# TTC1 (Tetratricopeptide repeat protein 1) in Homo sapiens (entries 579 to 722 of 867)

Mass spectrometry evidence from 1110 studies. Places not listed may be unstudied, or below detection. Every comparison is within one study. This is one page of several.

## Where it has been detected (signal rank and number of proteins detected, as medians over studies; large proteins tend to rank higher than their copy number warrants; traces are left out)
- cerebellum; rank 2200 of 3500 (4 studies, 1400 to 2200)
- LS1034 cells; rank 3300 of 7900 (1 study)
- intestinal organoid monolayers (Homo sapiens with microbial community); rank 2900 of 6300 (1 study)
- CHME3 cells; rank 2300 of 3800 (1 study)
- iPSC-derived neuronal cells; rank 3200 of 7600 (1 study)
- MUTZ-3 cells; rank 2400 of 4200 (1 study)
- glioblastoma tumor; rank 2100 of 3100 (1 study)
- induced hepatocytes; rank 2800 of 5900 (1 study)
- femoral artery; rank 2200 of 3600 (1 study)
- CD34+ bone marrow cells; rank 2400 of 4100 (1 study)
- hepatic progenitor cells; rank 2200 of 3400 (1 study)
- VCaP cells; rank 2900 of 6300 (2 studies, 2700 to 3200)
- LGG275 astrocytoma cells; rank 2700 of 5300 (1 study)
- regulatory T cells; rank 2100 of 3100 (1 study)
- CD3+ T cells; rank 2100 of 3100 (1 study)
- liver sinusoidal endothelial cells; rank 3100 of 6800 (1 study)
- olfactory neuroepithelial cells; rank 2000 of 2900 (1 study)
- low-density neutrophils; rank 2100 of 3200 (1 study)
- jejunal mucosa; rank 3000 of 6400 (1 study)
- jejunal enteroids; rank 3100 of 6700 (1 study)
- iPSC-derived astrocytes; rank 3100 of 6900 (3 studies, 1800 to 3300)
- astrocytes (Homo sapiens with Human immunodeficiency virus 1 with Severe acute respiratory syndrome coronavirus 2); rank 2800 of 5600 (1 study)
- carotid atherosclerotic plaque; rank 2500 of 4400 (1 study)
- colorectal adenoma; rank 2700 of 5200 (2 studies, 2500 to 3000)
- SK-N-BE(2) cells (Homo sapiens with Human alphaherpesvirus 3); rank 2800 of 5600 (1 study)
- OE33 cells; rank 2600 of 4600 (2 studies, 2100 to 3000)
- enteroids; rank 3000 of 6300 (1 study)
- cardiac organoids; rank 2800 of 5200 (2 studies, 2400 to 3100)
- AML blasts; rank 2900 of 5800 (2 studies, 2600 to 3200)
- medulloblastoma; rank 3400 of 7700 (2 studies, 2900 to 3800)
- HGEK-16 gingival keratinocytes (Homo sapiens with Aggregatibacter actinomycetemcomitans); rank 2200 of 3300 (1 study)
- kidney organoids; rank 2300 of 3500 (1 study)
- cartilage chondrocytes; rank 2100 of 3100 (1 study)
- A673 cells; rank 3100 of 6300 (1 study)
- DKFZ-BT66 cells; rank 2900 of 5700 (1 study)
- skull bone marrow; rank 2600 of 4300 (1 study)
- diffuse intrinsic pontine glioma cells; rank 2200 of 3300 (1 study)
- brain; rank 2700 of 4700 (5 studies, 940 to 3800)
- iPSC-derived dopaminergic neurons; rank 3600 of 8800 (1 study)
- giant cell tumor of bone cells; rank 3300 of 7000 (1 study)
- osteoblasts; rank 3300 of 7100 (1 study)
- bone marrow mesenchymal stem cells; rank 2900 of 5500 (2 studies, 2000 to 3900)
- brain organoids (Homo sapiens with Oropouche virus); rank 2900 of 5200 (1 study)
- liver spheroids; rank 3100 of 5900 (1 study)
- NCI-H292 cells; rank 3100 of 6000 (1 study)
- iPSC-derived neurons; rank 3400 of 7400 (4 studies, 1500 to 5400)
- thyroid gland; rank 2600 of 4100 (2 studies, 2400 to 2700)
- OECM-1 cells; rank 3300 of 6700 (1 study)
- Ishikawa cells; rank 2900 of 5400 (2 studies, 1900 to 3900)
- KM12C cells; rank 3300 of 6800 (1 study)
- lung microvascular endothelial cells; rank 2700 of 4600 (1 study)
- CuFi-5 cells; rank 2400 of 3700 (1 study)
- right atrial appendage; rank 2500 of 3900 (1 study)
- hepatic stellate cells; rank 3300 of 6400 (1 study)
- trophectoderm-like cells; rank 3800 of 8600 (1 study)
- differentiated neural progenitor cells; rank 3200 of 5900 (1 study)
- pelvis; rank 3000 of 5400 (1 study)
- H4 cells; rank 2900 of 5100 (1 study)
- kidney tubulointerstitium; rank 3400 of 6800 (1 study)
- nasal mucosa; rank 2600 of 4000 (1 study)
- medulloblastoma tumor; rank 3800 of 8300 (1 study)
- patient-derived tumoroids; rank 3400 of 6600 (1 study)
- liver; rank 3000 of 4900 (10 studies, middle half 2800 to 3300)
- SK-MEL-239 cells; rank 2900 of 4700 (1 study)
- rectal cancer; rank 2700 of 4000 (1 study)
- cultured adipocytes; rank 3300 of 6000 (1 study)
- lung adenocarcinoma cells; rank 3600 of 7100 (2 studies, 1200 to 5900)
- PEO1 cells; rank 3400 of 6300 (1 study)
- WaGa cells (Homo sapiens with Merkel cell polyomavirus); rank 2800 of 4000 (1 study)
- myotubes; rank 3100 of 4800 (1 study)
- osteosarcoma cells; rank 3700 of 7100 (1 study)
- transplanted colon organoids; rank 3000 of 4700 (1 study)
- ERα-CALUX cells; rank 3100 of 4700 (1 study)
- iPSC-derived cardiac cells; rank 3800 of 6800 (1 study)
- sperm; rank 3300 of 5000 (3 studies, 2100 to 3300)
- oral squamous cell carcinoma; rank 3200 of 4600 (1 study)
- KM12 cells; rank 3500 of 5500 (2 studies, 2400 to 4500)
- tonsil; rank 3300 of 5000 (1 study)
- jejunal enterocytes; rank 3700 of 6200 (1 study)
- iPSC-derived endothelial cells; rank 4300 of 6700 (1 study)
- fibroblasts (Homo sapiens with Human betaherpesvirus 5); rank 4400 of 6900 (1 study)
- germinal vesicle oocytes; rank 4200 of 6000 (1 study)
- D283 Med cells; rank 5400 of 9600 (1 study)
- placenta barrier model; rank 4800 of 7000 (1 study)

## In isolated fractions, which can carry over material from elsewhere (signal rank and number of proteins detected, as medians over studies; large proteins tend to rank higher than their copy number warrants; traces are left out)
- SHEP21N cells, membranes; rank 170 of 3200 (1 study)
- KM12L4a cells, culture medium; rank 320 of 2700 (1 study)
- HEK293F cells, cytoplasm; rank 580 of 5700 (1 study)
- hippocampus, lysis buffer extract; rank 510 of 4300 (1 study)
- hippocampus, RIPA buffer extract; rank 510 of 4200 (1 study)
- P493-6 cells, membranes; rank 430 of 2700 (1 study)
- K562 cells, NP-40-soluble fraction; rank 860 of 5400 (1 study)
- HEK293 cells, cytosol; rank 700 of 3500 (1 study)
- fibroblasts, cytosol (Homo sapiens with Murine respirovirus); rank 930 of 5900 (1 study)
- MDA-MB-231 cells, cytosol; rank 790 of 4200 (1 study)
- fibroblasts, cytosol; rank 970 of 6100 (1 study)
- WI-26 fibroblasts, culture medium; rank 580 of 2000 (1 study)
- MDA-MB-231 cells, culture medium; rank 750 of 3000 (1 study)
- HEK293F cells, cytosol; rank 750 of 2900 (1 study)
- BLaER1 cells, chromatin; rank 960 of 4800 (1 study)
- BEAS-2B cells, cytoplasm; rank 930 of 3800 (1 study)
- PANC-1 cells, culture medium; rank 820 of 2800 (1 study)
- engineered vascular tissue, soluble extract; rank 1400 of 8100 (1 study)
- HEK293 cells, soluble fraction; rank 1100 of 4300 (1 study)
- IMR-90 cells, soluble fraction; rank 1400 of 7100 (1 study)
- MDA-MB-231 cells, membranes; rank 1100 of 4300 (1 study)
- K562 cells, lysosomes; rank 1100 of 3700 (1 study)
- foreskin fibroblasts, cytoplasm; rank 1300 of 5900 (1 study)
- Jurkat cells, extracellular vesicles; rank 1200 of 4600 (1 study)
- retina, RIPA buffer extract; rank 1200 of 4600 (1 study)
- cerebral cortex, synaptoneurosomes; rank 1400 of 5400 (1 study)
- HEK293T cells, extracellular vesicles; rank 1200 of 4200 (1 study)
- A549 cells, late endosomes (Homo sapiens with Influenza A virus); rank 1700 of 7200 (1 study)
- A549 cells, early endosomes (Homo sapiens with Influenza A virus); rank 2000 of 7400 (1 study)

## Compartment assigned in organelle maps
- cytosol; U2OS cells, NCI-H2009 cells, Flp-In 293 cells, HFFF2 cells, SGBS adipocytes, THP-1 cells, iNeurons, A549 cells

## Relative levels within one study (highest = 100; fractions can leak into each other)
- haematopoietic and lymphoid cancer cell lines 100, kidney cancer cell lines 61, ovary cancer cell lines 54, pleura cancer cell lines 53, down to biliary tract cancer cell lines 24
- HCC1937 cells 100, LCC2 cells 75, BT-549 cells 64, MCF7 cells 61, down to HCC70 cells 44
- T47D cells 100, MDA-MB-157 cells 83, SUM149PT cells 72, HCC1143 cells 58, down to CAL-51 cells 43
- HCC1937 cells 100, BT-549 cells 66, MDA-MB-468 cells 65, MDA-MB-231 cells 54, down to MDA-MB-453 cells 36
- SIG-M5 cells 100, PLB-985 cells 89, U-937 cells 87, MV4-11 cells 76, down to KG-1 cells 29
- SK-MEL-3 cells 100, G-361 cells 94, A375 cells 83, SH-4 cells 68, down to RPMI-7951 cells 43
- 2102Ep cells 100, embryonic stem cells 93, foreskin fibroblasts 26
- PH5CH hepatocytes 100, HLE cells 90, SNU-387 cells 90, SNU-182 cells 64, down to PLC/PRF/5 cells 17
- MIA PaCa-2 cells 100, PANC-1 cells 99, HPAC cells 80, Panc 10.05 cells 54, down to AsPC-1 cells 49
- PH5CM-LTb1 cells 100, PH5CH-LTm cells 88, PH5CH cells 62, HLE cells 56, down to PLC/PRF/5 cells 11
- PANC-1 cells 100, PANC-1 and stellate cell co-culture 81, pancreatic stellate cells 23
- CaOV3 cells 100, NIH:OVCAR-3 cells 70, OVSAHO cells 65, KURAMOCHI cells 57, down to A2780 cells 28
- fractions of neural stem cells: cytosol 100, whole 87, nucleus 29
- fractions of HEK293T cells: REEP5-positive ER membrane vesicles 100, microsomes 63, whole 47
- fractions of MDA-MB-231 cells: blebbisomes 100, large extracellular vesicles 90, motile vesicles 79, small extracellular vesicles 40

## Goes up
- adrenocortical tumour vs normal adrenal tissue, in adrenal gland tissue from children: 1.6x (n=32)
- EBV infection (2 days) vs uninfected, in primary B cells isolated from human peripheral blood and cultured: 1.5x (n=3)
- EBV infection (4 days) vs uninfected, in primary B cells isolated from human peripheral blood and cultured: 1.8x (n=3)
- EBV infection (7 days) vs uninfected, in primary B cells isolated from human peripheral blood and cultured: 1.7x (n=3)
- EBV infection (14 days) vs uninfected, in primary B cells isolated from human peripheral blood and cultured: 1.7x (n=3)
- EBV infection (28 days) vs uninfected, in primary B cells isolated from human peripheral blood and cultured: 1.5x (n=3)
- leukocyte adhesion deficiency vs healthy, in purified blood neutrophil granulocytes from humans: 1.5x (n=3)
- bone marrow (immature) reticulocytes vs circulating reticulocytes, in human bone marrow reticulocytes vs human circulating reticulocytes isolated from peripheral blood: 2.1x (n=4)
- SARS-CoV-2 infection (24 h) vs mock, in human Calu-3 cells: 1.5x (n=3)
- hESC-macrophage engraftment vs no macrophages, day 3, in engineered cardiac microtissues from human embryonic stem cell-derived cardiomyocytes and fibroblasts: 1.5x (n=7)
- 48 h after BCR stimulation vs before stimulation, in primary chronic lymphocytic leukemia B cells from peripheral blood of patients, cultured ex vivo: 1.5x (n=6)
- 96 h after BCR stimulation vs before stimulation, in primary chronic lymphocytic leukemia B cells from peripheral blood of patients, cultured ex vivo: 2.1x (n=6)
- covalent PIN1 inhibitor CL41 vs DMSO, in cultured human cells: 1.5x (n=2)
- 5 µM FRB44 vs untreated, in patient-derived GNS166 glioma stem cells cultured as adherent neural stem cell cultures: 1.7x (n=4)
- 5 µM FRB56 vs untreated, in patient-derived GNS166 glioma stem cells cultured as adherent neural stem cell cultures: 1.9x (n=4)